== Homo sapiens V-type proton ATPase 116 kDa subunit a 2 (ATP6V0A2) (entries 1 to 232 of 465) ==

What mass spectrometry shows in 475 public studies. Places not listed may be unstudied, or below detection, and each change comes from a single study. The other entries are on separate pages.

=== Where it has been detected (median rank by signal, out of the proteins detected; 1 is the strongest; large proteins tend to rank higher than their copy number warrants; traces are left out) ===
* soleus muscle  #1300 of 5800 (1 study)
* ML-2 cells  #1300 of 5800 (1 study)
* retinal pigment epithelium  #1600 of 7100 (1 study)
* HMy2.C1R cells  #1700 of 7700 (1 study)
* Ewing sarcoma cells  #1800 of 7300 (1 study)
* temporal lobe  #1300 of 3800 (1 study)
* LM2 cells  #1800 of 7400 (1 study)
* NCI-H660 cells  #2100 of 9500 (1 study)
* OV231 cells  #1900 of 7200 (1 study)
* IMR-90 cells  #2000 of 7500 (1 study)
* MEL202 R625G-DEG cells  #2100 of 7900 (1 study)
* cervical squamous cell carcinoma cells  #1900 of 6300 (1 study)
* glioma stem cells  #2100 of 7000 (3 studies, 2000 to 5200)
* ME-1 cells  #1900 of 5800 (1 study)
* CD8+ T cells  #1300 of 2900 (1 study)
* A673 cells  #1900 of 5900 (2 studies, 1600 to 2200)
* CD4+ T cells  #2300 of 7700 (1 study)
* SET-2 cells  #2000 of 5900 (1 study)
* KG-1 cells  #2000 of 6000 (1 study)
* UT-7 cells  #2000 of 5900 (1 study)
* HL-60 cells  #2000 of 5500 (4 studies, 1600 to 3300)
* OCI-AML5 cells  #2100 of 5900 (1 study)
* NB4 cells  #2100 of 6000 (1 study)
* MM6 cells  #2200 of 5900 (1 study)
* KM12 cells  #2400 of 6700 (1 study)
* parietal cortex  #1800 of 3700 (1 study)
* PL-21 cells  #2200 of 5700 (1 study)
* OCI-Ly1 cells  #2600 of 7900 (1 study)
* iPSC-derived cardioids  #2000 of 4600 (1 study)
* T-REx-293 cells  #2500 of 7100 (2 studies, 2400 to 2600)
* TIG-3 cells  #2500 of 6700 (1 study)
* Kasumi-1 cells  #2200 of 5200 (2 studies, 1900 to 2500)
* OVCAR-3 cells  #2800 of 8700 (2 studies, 1800 to 3900)
* EOL-1 cells  #2400 of 5900 (1 study)
* Calu-3 cells  #2700 of 7400 (2 studies, 2400 to 2900)
* PLB-985 cells  #2400 of 5900 (1 study)
* Mono-Mac-6 cells  #2400 of 6000 (1 study)
* coronary artery smooth muscle cells  #2000 of 4000 (1 study)
* platelets  #2000 of 3800 (2 studies, 1600 to 2300)
* hepatic stellate cells  #2600 of 6400 (1 study)
* valve interstitial cells  #2800 of 7600 (1 study)
* MKL-1 cells (Homo sapiens with Merkel cell polyomavirus)  #2000 of 3900 (1 study)
* iPSC-derived endothelial cells  #2700 of 6700 (1 study)
* AML cells  #2500 of 5800 (2 studies, 2300 to 2800)
* peripheral blood AML blasts  #2500 of 5500 (1 study)
* OCI-AML2 cells  #2600 of 6100 (1 study)
* Calu-3 cells (Homo sapiens with Severe acute respiratory syndrome coronavirus 2)  #2900 of 7400 (3 studies, 2800 to 3600)
* TEX cells  #2700 of 6800 (1 study)
* iPSC-derived retinal pigment epithelium  #2900 of 7600 (1 study)
* glioblastoma stem cells  #1700 of 2500 (1 study)
* SKM-1 cells  #2600 of 6000 (1 study)
* Huh7 cells (Homo sapiens with Severe acute respiratory syndrome coronavirus 2)  #3000 of 7600 (1 study)
* MV4-11 cells  #2900 of 7000 (4 studies, 2000 to 4000)
* COR-L24 cells  #3100 of 8500 (1 study)
* NCI-H929 cells  #3200 of 8500 (1 study)
* Huh7 cells (Homo sapiens with MERS coronavirus)  #2800 of 6900 (1 study)
* KM12SM cells  #2800 of 6700 (1 study)
* peripheral blood leukemia cells  #2600 of 5600 (3 studies, 2400 to 2700)
* SW1710 cells  #1700 of 2500 (1 study)
* PSN1 cells  #3200 of 8900 (1 study)
* SW1463 cells  #3200 of 8600 (1 study)
* iPSC-derived midbrain progenitor cells  #2800 of 6700 (1 study)
* KM12C cells  #2800 of 6800 (1 study)
* pancreatic islets  #2400 of 4700 (1 study)
* NB1 cells  #3200 of 8300 (2 studies, 2500 to 3800)
* Flp-In T-REx 293 cells  #3200 of 8300 (1 study)
* KYSE-270 cells  #3200 of 8300 (1 study)
* diffuse intrinsic pontine glioma cells  #1800 of 2600 (1 study)
* Hs 578T cells  #2700 of 5800 (1 study)
* T2 cells  #2400 of 4700 (1 study)
* Caco-2 cells (Homo sapiens with Severe acute respiratory syndrome coronavirus 2)  #3000 of 7400 (1 study)
* JJN-3 cells  #3200 of 8400 (1 study)
* MFM223 and MDA-MB-231 cells  #2900 of 6900 (1 study)
* Huh7 cells (Homo sapiens with SARS coronavirus)  #2800 of 6500 (1 study)
* Caco-2 cells  #3000 of 7400 (1 study)
* Ishikawa cells  #2900 of 6800 (1 study)
* SK-MEL-2 cells  #2900 of 6600 (1 study)
* Merkel cell carcinoma xenograft tumor (Homo sapiens with Mus musculus)  #3700 of 11000 (1 study)
* VCaP cells  #3000 of 7100 (1 study)
* MOLM-13 cells  #3100 of 7600 (2 studies, 2900 to 3400)
* SIG-M5 cells  #2800 of 5800 (1 study)
* 22Rv1 cells  #2900 of 6300 (4 studies, 2300 to 4000)
* urothelial tumor cells  #2200 of 3700 (1 study)
* MRC-5 cells (Homo sapiens with Simian adenovirus Y25 with Severe acute respiratory syndrome coronavirus 2)  #2800 of 5900 (1 study)
* umbilical vein endothelial cells  #2800 of 5900 (2 studies, 2700 to 3000)
* skin-derived mast cells  #2400 of 4100 (1 study)
* LS1034 cells  #3300 of 7900 (1 study)
* D283 Med cells  #3600 of 9600 (1 study)
* KG-1a cells  #2900 of 6000 (1 study)
* occipital cortex  #2300 of 3800 (1 study)
* fibroblasts (Homo sapiens with Human betaherpesvirus 5)  #3100 of 6900 (1 study)
* cultured cancer cells  #3400 of 8300 (1 study)
* A549 cells (Homo sapiens with Human adenovirus C serotype 5)  #2800 of 5600 (1 study)
* lung  #3700 of 9800 (2 studies, 2900 to 4600)
* WM239A cells  #3200 of 7200 (1 study)
* fibroblasts (Homo sapiens with human cytomegalovirus)  #3100 of 6600 (1 study)
* induced pluripotent stem cells  #3400 of 7800 (12 studies, middle half 2900 to 3700)
* HEL92.1.7 cells  #2900 of 5800 (1 study)
* HAP1 cells  #3200 of 7100 (9 studies, middle half 3100 to 4500)
* SU.86.86 cells  #3400 of 7900 (1 study)
* MelJuSo cells  #3100 of 6700 (1 study)
* OCI-AML3 cells  #3000 of 6000 (1 study)
* HCCLM3 cells  #2900 of 5800 (1 study)
* MRC-5 cells  #2700 of 4700 (2 studies, 2500 to 2900)
* low-grade serous ovarian cancer cells  #2300 of 3400 (1 study)
* fibroblasts  #3300 of 7000 (4 studies, 2300 to 4200)
* ARPE-19 cells  #3600 of 8300 (1 study)
* HEK293T cells (Homo sapiens with Severe acute respiratory syndrome coronavirus 2)  #2800 of 5200 (1 study)
* dermal fibroblasts  #3200 of 6400 (3 studies, 2700 to 3600)
* PEO1 cells  #3100 of 6300 (1 study)
* K562 cells  #3300 of 7000 (14 studies, middle half 2400 to 4300)
* HEK293T cells  #3200 of 6400 (23 studies, middle half 2900 to 3800)
* liver  #2700 of 4700 (3 studies, 920 to 3200)
* 3D bone model  #2300 of 3300 (1 study)
* SaOS-2 cells  #3300 of 7000 (1 study)
* 293T cells (Homo sapiens with Severe acute respiratory syndrome coronavirus 2)  #3500 of 7600 (1 study)
* WaGa cells (Homo sapiens with Merkel cell polyomavirus)  #2500 of 4000 (1 study)
* HT-29 cells  #3600 of 8300 (4 studies, 3300 to 4800)
* SK-N-BE(2) cells  #3300 of 6800 (2 studies, 2800 to 3800)
* blood platelets  #2400 of 3700 (2 studies, 2100 to 2800)
* 293T cells  #3500 of 7600 (1 study)
* proximal tubular epithelial cells  #3200 of 6400 (1 study)
* iPSC-derived cardiomyocytes  #3300 of 6500 (3 studies, 2900 to 4300)
* embryonic stem cells  #3600 of 8000 (4 studies, 2300 to 4300)
* A549 cells (Homo sapiens with Simian adenovirus Y25 with Severe acute respiratory syndrome coronavirus 2)  #3200 of 6400 (1 study)
* NALM-6 cells  #3700 of 8100 (1 study)
* pancreatic tumor  #3700 of 8200 (2 studies, 3300 to 4000)
* HFF-1 cells (Homo sapiens with Human betaherpesvirus 5)  #2900 of 5100 (1 study)
* T cells  #3000 of 5400 (1 study)
* organotypic epidermis  #3300 of 6700 (1 study)
* breast tumor  #3400 of 6700 (1 study)
* BE(2)-C cells  #3500 of 7400 (1 study)
* QBI-293 cells  #3400 of 7000 (1 study)
* Jurkat cells  #3600 of 7500 (7 studies, 3300 to 4600)
* occipital artery  #2700 of 4200 (1 study)
* THP-1 cells  #3200 of 6100 (7 studies, 1600 to 4200)
* MDA-MB-231 cells  #3300 of 6300 (14 studies, middle half 3000 to 4300)
* lentoid bodies  #3900 of 8700 (1 study)
* OV81.2 cells  #3500 of 7200 (1 study)
* CaOV3 cells  #2900 of 5000 (1 study)
* glioblastoma cells  #3900 of 8700 (2 studies, 2900 to 4900)
* head and neck squamous cell carcinoma tumor  #4000 of 9200 (1 study)
* HT-1080 cells  #3900 of 8500 (2 studies, 3200 to 4600)
* LS174T cells  #3200 of 6000 (1 study)
* neural stem cells  #3800 of 8400 (2 studies, 3800 to 3900)
* renal proximal tubular epithelial cells  #3700 of 7500 (1 study)
* U-87 MG cells  #3700 of 7900 (2 studies, 3300 to 4200)
* embryoid bodies  #3600 of 7200 (1 study)
* U-937 cells  #3400 of 6400 (3 studies, 2700 to 4100)
* HUVEC  #3700 of 7500 (4 studies, 2800 to 3900)
* MCF-7 cells  #3600 of 7300 (12 studies, middle half 2900 to 4200)
* renal proximal tubular epithelial cells (Homo sapiens with BK polyomavirus)  #3700 of 7500 (1 study)
* SW480 cells  #3700 of 7400 (6 studies, 3000 to 4300)
* SW620 cells  #3500 of 6800 (3 studies, 2700 to 4300)
* Huh7 cells  #3700 of 7500 (8 studies, middle half 3000 to 4300)
* stem cell-derived cerebral organoids  #3200 of 5600 (1 study)
* HEK293 cells  #3600 of 7200 (25 studies, middle half 3100 to 4300)
* bile duct  #2900 of 4600 (1 study)
* skin fibroblasts  #3200 of 5700 (3 studies, 2300 to 6200)
* monocyte-derived macrophages  #3300 of 5800 (5 studies, 2900 to 4000)
* THP-1 macrophages  #3000 of 4900 (5 studies, 1700 to 4400)
* H4 cells  #3100 of 5100 (1 study)
* MM.1S cells  #3700 of 7100 (2 studies, 2000 to 5300)
* 1321N1 cells  #4600 of 11000 (1 study)
* SD-1 cells  #3300 of 5700 (1 study)
* KBM-7 cells  #3800 of 7500 (1 study)
* AML blasts  #3400 of 5800 (2 studies, 3200 to 3500)
* endothelial colony forming cells  #4000 of 8300 (1 study)
* MOLT-4 cells  #3500 of 6100 (1 study)
* microglia  #3800 of 7200 (1 study)
* peripheral blood leukocytes  #2800 of 4100 (1 study)
* LS180 cells  #4600 of 11000 (1 study)
* HFFF-TERT fibroblasts (Homo sapiens with Vaccinia virus)  #3700 of 6900 (2 studies, 3000 to 4400)
* CD4+ CAR-T cells  #3200 of 5100 (1 study)
* HFFF-TERT fibroblasts  #3700 of 6900 (2 studies, 3000 to 4500)
* aortic endothelial cells  #4100 of 8600 (1 study)
* kidney tubular epithelial cells  #4300 of 9200 (1 study)
* cultured breast cell line  #3700 of 6900 (1 study)
* OE33 cells  #3300 of 5500 (1 study)
* iPSC-derived astrocytes  #3700 of 6900 (2 studies, 3500 to 3900)
* jejunal enteroids  #3700 of 6700 (1 study)
* brain endothelial cells  #4200 of 8500 (1 study)
* T24 cells  #4000 of 7700 (2 studies, 3300 to 4700)
* SEM cells  #4100 of 8100 (1 study)
* DKFZ-BT66 cells  #3400 of 5700 (1 study)
* cholangiocytes  #3900 of 7500 (1 study)
* astrocytes  #3400 of 5600 (1 study)
* PC-3 cells  #3900 of 7200 (6 studies, 1300 to 4400)
* A549 cells (Homo sapiens with Influenza A virus)  #4200 of 8600 (3 studies, 3300 to 4800)
* iPSC-derived macrophages  #4400 of 9100 (1 study)
* Hep3B2.1-7 cells  #3700 of 6600 (1 study)
* A549 cells  #4000 of 7500 (13 studies, middle half 3700 to 4600)
* blood neutrophils  #3100 of 4700 (2 studies, 2800 to 3500)
* liver sinusoidal endothelial cells  #3800 of 6800 (1 study)
* T-ALL cells  #4000 of 7500 (1 study)
* bone marrow mesenchymal stem cells  #3400 of 5500 (2 studies, 2300 to 4500)
* NCI-H1568 cells  #3900 of 7200 (1 study)
* ovarian clear cell carcinoma cells  #3600 of 6100 (1 study)
* HEK293 Flp-In cells  #4200 of 8400 (1 study)
* foreskin fibroblasts  #3900 of 7200 (1 study)
* pelvis  #3400 of 5400 (1 study)
* intestinal organoid monolayers (Homo sapiens with microbial community)  #3700 of 6300 (1 study)
* HFFF-TERT fibroblasts (Homo sapiens with Human betaherpesvirus 5)  #3900 of 7000 (2 studies, 3400 to 4300)
* N/TERT-1 keratinocytes  #3800 of 6900 (1 study)
* Flp-In 293 cells  #4100 of 7700 (1 study)
* Ramos cells  #3800 of 6700 (2 studies, 3000 to 4600)
* GSC456 glioblastoma stem cells  #3900 of 7000 (1 study)
* LNCaP cells  #3700 of 6300 (5 studies, 1800 to 4300)
* pluripotent stem cells  #3500 of 5600 (1 study)
* MIA PaCa-2 cells  #3900 of 6800 (3 studies, 2300 to 4100)
* AC16 cells  #3800 of 6500 (2 studies, 3400 to 4100)
* mesangial cells  #3900 of 6800 (1 study)
* lung endothelial cells  #4400 of 8500 (1 study)
* hTERT RPE-1 cells  #4200 of 7800 (2 studies, 3800 to 4600)
* SH-SY5Y cells  #4200 of 8000 (10 studies, middle half 3200 to 4700)
* jejunal enterocytes  #3700 of 6200 (1 study)
* A431 cells  #4200 of 8000 (2 studies, 3600 to 4900)
* NT2-D1 cells  #3300 of 4800 (1 study)
* HepG2 cells  #4200 of 7800 (10 studies, middle half 3400 to 4800)
* peripheral blood mononuclear cells  #3800 of 6300 (3 studies, 2700 to 4300)
* gingival fibroblasts (Homo sapiens with Human alphaherpesvirus 1)  #3400 of 5200 (1 study)
* colorectal cancer organoids  #3800 of 6300 (2 studies, 3200 to 4400)
* EA.hy926 cells  #4200 of 7900 (2 studies, 3800 to 4600)
* pancreatic cancer cells  #4000 of 7000 (2 studies, 2900 to 5100)
* iPSC-derived cardiac cells  #4000 of 6800 (1 study)
* cardiac endothelial cells  #4400 of 8400 (1 study)
* astrocytes (Homo sapiens with Human immunodeficiency virus 1 with Severe acute respiratory syndrome coronavirus 2)  #3600 of 5600 (1 study)
* gastric cancer cell lines  #4200 of 7500 (1 study)
* trophectoderm-like cells  #4500 of 8600 (1 study)
* enteroids  #3800 of 6300 (1 study)
* CD8+ CAR-T cells  #3900 of 6400 (1 study)
* intestinal epithelial cell monolayers  #3600 of 5500 (1 study)